# Carbonyl reductase [NADPH] 1 (CBR1) in Bos taurus

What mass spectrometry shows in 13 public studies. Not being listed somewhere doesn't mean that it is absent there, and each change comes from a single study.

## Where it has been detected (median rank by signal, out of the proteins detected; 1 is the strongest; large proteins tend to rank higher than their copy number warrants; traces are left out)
- kidney; #100 of 5200 (1 study)
- liver; #180 of 720 (1 study)
- blood serum; #250 of 400 (1 study)
- soft palate epithelial cells (Bos taurus with Foot-and-mouth disease virus); #890 of 2400 (1 study)
- anterior pituitary; #1500 of 3800 (1 study)
- embryo; #1200 of 1700 (1 study)
- sperm; #1400 of 2500 (1 study)
- arcuate nucleus; #1900 of 4300 (1 study)
- blastocyst; #1400 of 2000 (1 study)
- testis; #2800 of 4400 (1 study)

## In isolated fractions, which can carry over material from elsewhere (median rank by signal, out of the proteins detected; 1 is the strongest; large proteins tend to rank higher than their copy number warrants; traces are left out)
- liver, membranes; #280 of 1000 (1 study)

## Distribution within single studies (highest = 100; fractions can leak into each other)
- ovarian cortex decellularized extracellular matrix 100, ovarian medulla decellularized extracellular matrix 53, oviduct decellularized extracellular matrix 53, endometrium decellularized extracellular matrix 50

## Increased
- small extracellular vesicles isolated by ultracentrifugation from foetal bovine serum; heat inactivation after EV depletion vs no heat inactivation: 2.2x (n=3)
- small extracellular vesicles isolated by ultracentrifugation from foetal bovine serum; heat inactivation after EV depletion vs heat inactivation before EV depletion: 2x (n=3)

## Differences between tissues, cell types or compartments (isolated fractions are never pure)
- Bos taurus decellularized extracellular matrix; ovarian cortex vs ovarian medulla: 1.9x higher (n=10)